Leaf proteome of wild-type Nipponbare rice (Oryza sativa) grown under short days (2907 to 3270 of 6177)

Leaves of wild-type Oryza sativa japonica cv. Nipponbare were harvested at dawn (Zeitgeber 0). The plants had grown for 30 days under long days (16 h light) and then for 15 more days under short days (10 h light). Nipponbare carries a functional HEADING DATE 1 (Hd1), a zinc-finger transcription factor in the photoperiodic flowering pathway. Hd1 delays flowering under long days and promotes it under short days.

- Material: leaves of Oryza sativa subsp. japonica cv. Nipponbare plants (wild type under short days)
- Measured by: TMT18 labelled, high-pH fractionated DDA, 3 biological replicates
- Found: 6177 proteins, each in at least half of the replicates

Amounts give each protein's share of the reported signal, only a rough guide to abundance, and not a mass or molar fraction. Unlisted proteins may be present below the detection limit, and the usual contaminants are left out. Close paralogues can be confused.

Gene	Protein	Abundance (ppm)
Os05g0375400	Os05g0375400 protein	37
OJ1470_H06.117	Photosystem II 10 kDa polypeptide, chloroplastic	37
Os01g0918200	Small ubiquitin-related modifier	37
HGO	Homogentisate 1,2-dioxygenase	37
Os10g0565100	Os10g0565100 protein	37
LOC_Os03g17170	Os03g0279900 protein	37
OSJNBb0111K12.4	Os05g0365000 protein	37
Os07g0618500	Os07g0618500 protein	37
Os07g0665000	Os07g0665000 protein	37
Os03g0376100	Os03g0376100 protein	37
Os02g0106966	Os02g0106966 protein	37
Os05g0200280	PRA1 family protein	37
B1046G12.28	Os01g0198900 protein	37
ACS6	1-aminocyclopropane-1-carboxylate synthase 6	37
P0695H10.13-1	Os01g0772200 protein	37
Os07g0164900	Os07g0164900 protein	37
P0480E02.19-1	Os01g0140500 protein	37
Os09g0460300	Os09g0460300 protein	37
ELP3	Elongator complex protein 3	37
Os08g0435900	Chlorophyll a-b binding protein, chloroplastic	37
Os09g0363800	Os09g0363800 protein	37
Os05g0463600	Os05g0463600 protein	36
Os02g0198600	Os02g0198600 protein	36
Os07g0523300	Os07g0523300 protein	36
LEA19	Late embryogenesis abundant protein 19	36
Os04g0665700	Zinc finger CCCH domain-containing protein 31	36
LOC_Os03g27590	Carboxypeptidase	36
BGLU4	Beta-glucosidase 4	36
STT3B	Dolichyl-diphosphooligosaccharide--protein glycosyltransferase subunit STT3B	36
LOC_Os03g38230	Membrane-associated zinc metalloprotease family protein, expressed	36
LOC_Os03g28400	Trafficking protein particle complex subunit	36
PDIL5-2	Protein disulfide isomerase-like 5-2	36
Os10g0104700	Os10g0104700 protein	36
Os01g0317800	Os01g0317800 protein	36
LOC_Os03g07150	Serine/threonine-protein phosphatase	36
RF2a	Transcription factor RF2a	36
LOC_Os11g10870	Dirigent protein	36
ARG1	Arginase 1, mitochondrial	36
Os06g0367100	1,4-alpha-glucan branching enzyme	36
Os02g0610400	Os02g0610400 protein	36
LOC_Os03g29810	ATP-dependent Clp protease proteolytic subunit	36
Os10g0456500	Os10g0456500 protein	36
Os02g0505400	Exocyst subunit Exo70 family protein	36
Os05g0301700	Os05g0301700 protein	36
Os07g0516200	Os07g0516200 protein	36
Os09g0345500	Os09g0345500 protein	36
Os02g0787800	diacylglycerol kinase	36
Os10g0471350	RNA helicase	36
P0671D01.44-1	Os01g0663800 protein	36
LOC_Os03g11050	ADP-glucose pyrophosphorylase	36
Os07g0580900	Os07g0580900 protein	36
Os01g0902200	Os01g0902200 protein	36
Os07g0570500	Os07g0570500 protein	36
Os02g0245100	Peroxin-7	36
LOC_Os10g26640	Complex 1 family protein, putative, expressed	36
Os07g0597100	Os07g0597100 protein	35
Os05g0566300	Os05g0566300 protein	35
P0648C09.14	glycine hydroxymethyltransferase	35
Os09g0123300	Os09g0123300 protein	35
Os01g0666800	Protein VACUOLELESS1	35
Os03g0279950	Os03g0279950 protein	35
Os05g0526800	Glycosyltransferase	35
ILL5	IAA-amino acid hydrolase ILR1-like 5	35
Os06g0484500	Os06g0484500 protein	35
PBF1	Proteasome subunit beta type-1	35
Os07g0599000	Os07g0599000 protein	35
Os07g0150500	Os07g0150500 protein	35
Os02g0229400	Os02g0229400 protein	35
Os07g0281000	Zinc finger CCCH domain-containing protein 49	35
LOC_Os12g32980	OBERON-like protein	35
LOC_Os12g38430	Os12g0572400 protein	35
Os11g0226201	Os11g0226201 protein	35
Os03g0765800	Os03g0765800 protein	35
Os04g0483500	Os04g0483500 protein	35
LOC_Os10g30750	Appr-1-p processing enzyme family protein, putative, expressed	35
Os07g0237100	Os07g0237100 protein	35
Os01g0925000	Os01g0925000 protein	35
LOC_Os03g20750	Mitochondrial import receptor subunit TOM40, putative, expressed	35
Os01g0712600	Os01g0712600 protein	35
Os04g0492100	RBR-type E3 ubiquitin transferase	35
Os05g0141000	Os05g0141000 protein	35
CIN7	Beta-fructofuranosidase, insoluble isoenzyme 7	35
Os06g0606800	Os06g0606800 protein	35
ML2	Protein MEI2-like 2	35
Os08g0277900	Os08g0277900 protein	35
LOC_Os03g48300	Inositol hexakisphosphate and diphosphoinositol-pentakisphosphate kinase	35
Os05g0378900	Conserved oligomeric Golgi complex subunit 5	35
Os01g0823600	Os01g0823600 protein	35
Os04g0107500	Os04g0107500 protein	35
LOC_Os12g31380	eIF-2B GDP-GTP exchange factor subunit alpha	35
Os08g0332700	Os08g0332700 protein	35
Cht8	Chitinase 8	35
Os04g0131900	Os04g0131900 protein	34
Os01g0235100	Os01g0235100 protein	34
Os05g0535800	Os05g0535800 protein	34
Os09g0476100	Os09g0476100 protein	34
ADF7	Actin-depolymerizing factor 7	34
Os11g0425300	Protein PEP-RELATED DEVELOPMENT ARRESTED 1 homolog, chloroplastic	34
CDKE-1	Cyclin-dependent kinase E-1	34
LOC_Os11g19210	Glycosyl hydrolase family 3 C terminal domain containing protein, expressed	34
Os06g0638100	Os06g0638100 protein	34
Os01g0507900	ATP-dependent Clp protease proteolytic subunit	34
Os03g0143300	Os03g0143300 protein	34
Os09g0543100	Phospholipase D	34
Os05g0455700	uracil phosphoribosyltransferase	34
LOC_Os03g03830	EF hand family protein, expressed	34
MPK12	Mitogen-activated protein kinase 12	34
LOC_Os03g07580	Nucleoporin family protein, putative, expressed	34
Os04g0643300	Os04g0643300 protein	34
Os05g0539400	Beta-galactosidase 8	34
Os08g0427900	Os08g0427900 protein	34
LOC_Os03g61030	KOW motif family protein, expressed	34
LOC_Os10g38540	glutathione transferase	34
Os02g0781400	Os02g0781400 protein	34
LOC_Os03g10370	Os03g0200800 protein	34
Os03g0135200	glutathione transferase	34
LOC_Os03g22950	Acyl carrier protein	34
Os06g0338900	Os06g0338900 protein	34
Os01g0897800	Os01g0897800 protein	34
atpH	ATP synthase subunit c, chloroplastic	34
LOC_Os03g16950	33 kDa secretory protein, putative, expressed	34
Os02g0150100	DEAD-box ATP-dependent RNA helicase 35A	34
Os09g0372400	Os09g0372400 protein	34
CPK20	Calcium-dependent protein kinase 20	34
MOCS2	Molybdopterin synthase catalytic subunit	34
PSB28	Photosystem II reaction center PSB28 protein, chloroplastic	34
Os09g0513600	Os09g0513600 protein	34
Os01g0130400	Os01g0130400 protein	34
Os07g0122400	Os07g0122400 protein	34
Os07g0148900	Photosystem I reaction center subunit psaK, chloroplastic	34
LOC_Os03g59700	Peptidyl-prolyl cis-trans isomerase	34
Os02g0135800	Os02g0135800 protein	34
Os02g0290600	Os02g0290600 protein	33
Os05g0170800	Os05g0170800 protein	33
Os04g0497600	Os04g0497600 protein	33
LOC_Os03g15700	Os03g0263500 protein	33
PRXIIF	Peroxiredoxin-2F, mitochondrial	33
Os02g0805900	Os02g0805900 protein	33
BGLU6	Beta-glucosidase 6	33
Os09g0494300	Os09g0494300 protein	33
Os07g0539400	Os07g0539400 protein	33
LOC_Os11g41160	phosphoserine phosphatase	33
eif-1a-OF1	Eukaryotic translation initiation factor 4C	33
Os01g0296700	Os01g0296700 protein	33
LOC_Os03g28300	Os03g0401100 protein	33
Os01g0692300	Os01g0692300 protein	33
Os05g0102000	Os05g0102000 protein	33
LOC_Os11g13670	Os11g0240600 protein	33
Os05g0594800	Os05g0594800 protein	33
Os05g0581800	Os05g0581800 protein	33
bip109	BRI1-KD interacting protein 109	33
Os07g0694600	Arogenate dehydratase	33
Os04g0409500	Os04g0409500 protein	33
Os07g0585100	Os07g0585100 protein	33
Os07g0661000	Os07g0661000 protein	33
CSP2	Cold shock domain protein 2	33
Os04g0445200	Os04g0445200 protein	33
LOC_Os03g02450	pyridoxal 5'-phosphate synthase	33
Os02g0664200	Os02g0664200 protein	33
Os01g0818600	Os01g0818600 protein	33
Os03g0165300	Os03g0165300 protein	33
Os06g0634600	Os06g0634600 protein	33
LOC_Os03g57070	Amine oxidase, putative, expressed	33
Os02g0321500	Os02g0321500 protein	33
Os01g0892600	Pectin acetylesterase	33
ABCG42	ABC transporter G family member 42	33
Os01g0337600	Os01g0337600 protein	33
Os02g0611400	Os02g0611400 protein	33
Os07g0287100	Os07g0287100 protein	33
Os07g0646300	Os07g0646300 protein	33
Os08g0532400	Os08g0532400 protein	33
OSK3	Serine/threonine protein kinase OSK3	33
ROMT-15	Tricin synthase 1	33
Os02g0301000	Zinc finger CCCH domain-containing protein 15	33
Os01g0591300	Os01g0591300 protein	33
Os05g0500000	Glycosyltransferase	33
FH13	Formin-like protein 13	33
EBR1	RING-type E3 ubiquitin transferase	33
Os05g0592600	Eukaryotic translation initiation factor 5B	33
Os01g0622300	Uroporphyrinogen decarboxylase 1, chloroplastic	33
LOC_Os12g17900	RING-type E3 ubiquitin transferase	33
Os05g0349200	AMP deaminase	33
Os05g0241200	Os05g0241200 protein	33
LOC_Os12g17310	Myosin heavy chain, putative, expressed	33
XCT	Protein XAP5 CIRCADIAN TIMEKEEPER	32
Os02g0651300	Os02g0651300 protein	32
Os04g0405100	Os04g0405100 protein	32
CYCT1-3	Cyclin-T1-3	32
Os01g0939500	Os01g0939500 protein	32
OsRPN12	26S proteasome regulatory particle non-ATPase subunit12	32
LOC_Os10g29620	Os10g0431900 protein	32
Os07g0613200	Os07g0613200 protein	32
UGE-3	UDP-glucose 4-epimerase 3	32
Os09g0270900	Os09g0270900 protein	32
Os02g0664100	Os02g0664100 protein	32
Os06g0604500	Os06g0604500 protein	32
Os08g0512400	AT-hook motif nuclear-localized protein	32
Os04g0184100	Os04g0184100 protein	32
Os09g0491676	Os09g0491676 protein	32
Cht6	Chitinase 6	32
Os04g0117900	Os04g0117900 protein	32
Os05g0458100	peptidylprolyl isomerase	32
Os06g0115200	Os06g0115200 protein	32
Os02g0167100	Os02g0167100 protein	32
RFC2	Replication factor C subunit 2	32
Os01g0158200	Carboxypeptidase	32
Os01g0638600	Glycosyltransferase	32
Os02g0815700	Os02g0815700 protein	32
Os05g0597200	Os05g0597200 protein	32
LOC_Os12g38380	Os12g0571900 protein	32
ACR2.1	Arsenate reductase 2.1	32
LOC_Os11g01300	Os11g0104050 protein	32
Os01g0841600	Os01g0841600 protein	32
Os01g0697100	Glycosyltransferase	32
Os02g0110400	Os02g0110400 protein	32
LOC_Os10g36870	Os10g0512700 protein	32
LOC_Os10g40570	Flavin-containing monooxygenase	32
P0691E06.40-1	Purple acid phosphatase	32
LOC_Os03g02030	Folylpolyglutamate synthase	32
Os02g0746000	Os02g0746000 protein	32
Os02g0198700	Os02g0198700 protein	32
Os02g0121000	glutamate--tRNA ligase	32
Os06g0643000	Os06g0643000 protein	32
AMPD	Probable AMP deaminase	32
Os10g0559600	Os10g0559600 protein	32
Os01g0581300	Os01g0581300 protein	32
Os02g0717100	Os02g0717100 protein	32
LOC_Os03g48260	Expressed protein	32
Os05g0144800	General transcription and DNA repair factor IIH helicase subunit XPD	32
Os03g0215900	Pentatricopeptide repeat-containing protein ATP4 homolog, chloroplastic	32
Os05g0586900	Os05g0586900 protein	32
Os01g0951500	Os01g0951500 protein	32
Os08g0156700	Os08g0156700 protein	32
CC-1	Cytochrome c	32
Os05g0594700	Os05g0594700 protein	32
Os01g0857700	Protein BUD31 homolog 1	32
Os07g0694500	Os07g0694500 protein	31
LOC_Os10g42320	60S ribosomal export protein NMD3	31
Os06g0566100	Os06g0566100 protein	31
Os09g0258000	Os09g0258000 protein	31
LOG	Cytokinin riboside 5'-monophosphate phosphoribohydrolase LOG	31
Os01g0833200	Homoserine dehydrogenase-like	31
ZHD3	Zinc-finger homeodomain protein 3	31
Os05g0179800	Os05g0179800 protein	31
LOC_Os11g26190	Expressed protein	31
Os02g0643500	Os02g0643500 protein	31
Os04g0638100	Os04g0638100 protein	31
Os06g0129700	Os06g0129700 protein	31
Os08g0237200	Probable mannose-1-phosphate guanylyltransferase 3	31
LOC_Os03g15560	Expressed protein	31
Os02g0252100	Os02g0252100 protein	31
LOC_Os11g16370	Uridine kinase	31
Os06g0297700	Os06g0297700 protein	31
Os05g0137200	Os05g0137200 protein	31
MPK14	Mitogen-activated protein kinase 14	31
PDRP1	Probable pyruvate, phosphate dikinase regulatory protein, chloroplastic	31
Os01g0716400	Os01g0716400 protein	31
LOC_Os03g62240	Expressed protein	31
Os09g0370200	Os09g0370200 protein	31
LOC_Os03g20180	Os03g0317000 protein	31
CDKC-2	Cyclin-dependent kinase C-2	31
LOC_Os03g02410	GHMP kinases putative ATP-binding protein, expressed	31
Os04g0619400	Os04g0619400 protein	31
LOC_Os11g02180	Dual specificity phosphatase, catalytic domain containing protein, expressed	31
ALN	Probable allantoinase	31
Os09g0557800	Transmembrane 9 superfamily member	31
SYP121	Syntaxin-121	31
Os02g0635000	Os02g0635000 protein	31
Os02g0656500	Os02g0656500 protein	31
Os02g0473000	5-amino-6-(5-phosphoribosylamino)uracil reductase	31
LOC_Os12g38490	GRAS family transcription factor containing protein, expressed	31
Os03g0108600	DEAD-box ATP-dependent RNA helicase 50	31
LOC_Os10g38780	glutathione transferase	31
Os02g0694800	Os02g0694800 protein	31
Os05g0390500	RNA polymerase II C-terminal domain phosphatase-like	31
LOC_Os12g02370	Chalcone-flavonone isomerase family protein	31
Os01g0124650	Os01g0124650 protein	31
Os08g0113000	Peroxidase	31
P0690B02.8-2	Starch synthase, chloroplastic/amyloplastic	31
Os04g0369066	Os04g0369066 protein	31
LOC_Os03g58620	Os03g0800500 protein	31
Os03g0824100	Os03g0824100 protein	31
LOC_Os12g38970	Leo1, expressed	31
LOC_Os03g63450	Os03g0851500 protein	31
Os07g0168300	glutathione transferase	31
Os02g0200000	Os02g0200000 protein	31
Os05g0446300	Protein BUD31 homolog 2	31
R40G3	Ricin B-like lectin R40G3	31
Os05g0548500	Os05g0548500 protein	31
Os03g0722100	Os03g0722100 protein	31
COPZ2	Coatomer subunit zeta-2	31
LOC_Os03g19510	ATP-dependent Clp protease proteolytic subunit	31
Os01g0128200	Aspergillus nuclease S1	31
Os01g0229100	Eukaryotic translation initiation factor 3 subunit L	30
LOC_Os03g42900	KH domain containing protein, expressed	30
Os02g0506500	Ubiquitin-like modifier-activating enzyme 5	30
Os03g0232800	Lecithin-cholesterol acyltransferase-like 1	30
Os04g0443900	Os04g0443900 protein	30
LOC_Os11g09329	Os11g0199700 protein	30
Os02g0706500	Os02g0706500 protein	30
P0458E05.12	Mitochondrial carrier protein-like	30
Os05g0540800	Os05g0540800 protein	30
Os03g0112400	Os03g0112400 protein	30
Os03g0598900	Os03g0598900 protein	30
Os06g0618100	Zinc finger CCCH domain-containing protein 44	30
P0434B04.35-1	Os01g0150000 protein	30
Os04g0272700	Glycosyltransferase	30
Os02g0194200	Zinc finger CCCH domain-containing protein 14	30
Os08g0141400	NADH:ubiquinone reductase (non-electrogenic)	30
LOC_Os03g29770	EF hand family protein, expressed	30
Os12g0278800	Zinc finger CCCH domain-containing protein 65	30
Os04g0391900	Os04g0391900 protein	30
Os02g0137000	Os02g0137000 protein	30
Os08g0510800	Os08g0510800 protein	30
Os12g0131000	Os12g0131000 protein	30
MPK2	Mitogen-activated protein kinase 2	30
Os05g0110100	Os05g0110100 protein	30
TIF3K1	Eukaryotic translation initiation factor 3 subunit K	30
Os02g0225000	Os02g0225000 protein	30
Os07g0114300	Os07g0114300 protein	30
Os08g0170900	Os08g0170900 protein	30
Os03g0387000	Os03g0387000 protein	30
Os04g0462900	Prohibitin	30
LOC_Os12g38920	Heparanase-like protein 2, putative, expressed	30
LOC_Os11g04980	Long-chain-fatty-acid--CoA ligase	30
Os02g0180200	Os02g0180200 protein	30
PP2A4	Serine/threonine-protein phosphatase PP2A-4 catalytic subunit	30
Os04g0156200	Os04g0156200 protein	30
Os07g0656700	Os07g0656700 protein	30
Os02g0550700	Os02g0550700 protein	30
ADK-A	Adenylate kinase 3	30
LOC_Os10g35690	Os10g0500500 protein	30
Os02g0122500	Os02g0122500 protein	30
LOC_Os03g08860	FH protein interacting protein FIP1, putative, expressed	30
Os04g0655600	Os04g0655600 protein	30
Os09g0516600	Os09g0516600 protein	30
LOC_Os10g36500	Os10g0508700 protein	30
Os02g0480900	Os02g0480900 protein	30
Os09g0280300	Os09g0280300 protein	30
Os06g0724100	Os06g0724100 protein	30
Os07g0240300	Os07g0240300 protein	30
Os04g0509100	Os04g0509100 protein	30
RPR1	NB-ARC domain containing protein, expressed	30
LOC_Os12g43950	Associated with HOX family protein, expressed	29
Os06g0227200	Os06g0227200 protein	29
Os09g0529100	Probable 6-phosphogluconolactonase 4, chloroplastic	29
Os09g0464000	Carbonic anhydrase	29
Os09g0279000	Os09g0279000 protein	29
Os06g0304600	Os06g0304600 protein	29
Os08g0490300	Os08g0490300 protein	29
Os06g0679800	Os06g0679800 protein	29
Os07g0485100	Os07g0485100 protein	29
IPK2	Inositol polyphosphate multikinase IPK2	29
Os08g0241600	glucose-6-phosphate 1-epimerase	29
LOC_Os11g03890	Heterogeneous nuclear ribonucleoprotein, putative, expressed	29
Os07g0531500	Os07g0531500 protein	29
LOC_Os03g44900	Not1 N-terminal domain, CCR4-Not complex component family protein, expressed	29
Os01g0978400	Os01g0978400 protein	29
LOC_Os03g62640	Os03g0843500 protein	29
Os01g0899000	Os01g0899000 protein	29
MPK5	Mitogen-activated protein kinase 5	29
Os06g0714500	Os06g0714500 protein	29
Os09g0553300	Os09g0553300 protein	29
GRXC6	Glutaredoxin-C6	29